Title: Equus caballus APOA4 – Apolipoprotein A-IV

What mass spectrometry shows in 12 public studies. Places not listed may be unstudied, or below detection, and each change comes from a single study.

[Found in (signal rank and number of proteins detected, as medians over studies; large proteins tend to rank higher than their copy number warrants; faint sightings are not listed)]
• synovial fluid | rank 29 of 420 (2 studies, 15 to 43)
• peritoneal fluid | rank 39 of 100 (1 study)
• blood plasma | rank 44 of 110 (2 studies, 38 to 51)
• deep digital flexor tendon | rank 320 of 3900 (1 study)
• right ventricle | rank 470 of 4600 (1 study)
• superficial digital flexor tendon | rank 470 of 4600 (1 study)
• common digital extensor tendon | rank 460 of 3800 (1 study)
• left atrium | rank 630 of 3100 (3 studies, 410 to 940)
• right atrium | rank 750 of 3900 (2 studies, 370 to 1100)
• articular cartilage | rank 840 of 3000 (1 study)
• left ventricle | rank 1100 of 3600 (2 studies, 580 to 1600)
• endometrium | rank 850 of 2000 (1 study)

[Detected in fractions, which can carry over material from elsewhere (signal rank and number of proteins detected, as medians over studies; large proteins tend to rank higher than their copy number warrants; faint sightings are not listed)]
• synovial fluid, depleted of abundant proteins | rank 12 of 280 (1 study)
• blood plasma, depleted of abundant proteins | rank 32 of 930 (1 study)